Title: ANKRD17 (Ankyrin repeat domain 17) in Bos taurus

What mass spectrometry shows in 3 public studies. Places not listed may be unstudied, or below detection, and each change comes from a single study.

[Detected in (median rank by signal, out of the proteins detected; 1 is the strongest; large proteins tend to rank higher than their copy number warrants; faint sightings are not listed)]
* blastocyst: rank 1200 of 2300 (1 study)
* myoblasts: rank 2900 of 4800 (1 study)
* granulosa cells: rank 2800 of 4100 (1 study)

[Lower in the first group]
* conventional differentiation medium vs undifferentiated myoblasts in myoblast medium, in primary bovine myoblast lines derived from skeletal muscle and expanded in culture: 1.4x (n=2)